## Bos taurus CFL2 Cofilin-2

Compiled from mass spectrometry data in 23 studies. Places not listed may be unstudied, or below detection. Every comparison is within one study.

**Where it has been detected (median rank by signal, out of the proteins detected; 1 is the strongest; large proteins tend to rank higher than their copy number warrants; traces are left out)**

skeletal muscle	rank 110 of 580 (2 studies)
longissimus thoracis muscle	rank 120 of 600 (1 study)
myoblasts	rank 610 of 4800 (1 study)
8-12 cell embryo	rank 380 of 1600 (1 study)
endometrial epithelial cells	rank 480 of 1700 (1 study)
4-6 cell embryo	rank 480 of 1600 (1 study)
embryo	rank 500 of 1700 (1 study)
cerebral cortex	rank 440 of 1200 (1 study)
granulosa cells	rank 860 of 4100 (1 study)
vitreous humor	rank 490 of 1200 (1 study)
arcuate nucleus	rank 960 of 4300 (1 study)
oocytes	rank 430 of 840 (1 study)
corpus luteum	rank 710 of 1700 (1 study)
soft palate epithelial cells (Bos taurus with Foot-and-mouth disease virus)	rank 1000 of 2400 (1 study)
blastocyst	rank 960 of 2000 (1 study)
MDBK cells (Bos taurus with Caprine alphaherpesvirus 1)	rank 1300 of 3100 (1 study)
MDBK cells	rank 1300 of 3100 (1 study)
kidney	rank 1700 of 5200 (1 study)
cumulus cells	rank 1200 of 2100 (1 study)
sperm	rank 1200 of 2000 (2 studies, 910 to 1500)
submandibular gland	rank 1600 of 3100 (1 study)
anterior pituitary	rank 2400 of 3800 (1 study)

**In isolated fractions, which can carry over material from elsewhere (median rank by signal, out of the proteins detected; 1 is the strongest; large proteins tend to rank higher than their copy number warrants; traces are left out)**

lens cortex, soluble fraction	rank 180 of 710 (1 study)

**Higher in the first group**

small extracellular vesicles isolated by ultracentrifugation from foetal bovine serum | heat inactivation after EV depletion vs no heat inactivation | 1.6x (n=3)
primary bovine myoblast lines derived from skeletal muscle and expanded in culture | conventional differentiation medium vs undifferentiated myoblasts in myoblast medium | 1.5x (n=2)

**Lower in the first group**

corpus luteum of German Fleckvieh dairy cows | estrous cycle day >18 vs day 13-17 (regression) | 2.4x (n=8)

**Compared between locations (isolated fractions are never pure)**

soluble fraction of lens cortex fiber cells from bovine lenses | outer cortex region 1 vs outer cortex region 2 | 1.5x lower (n=4)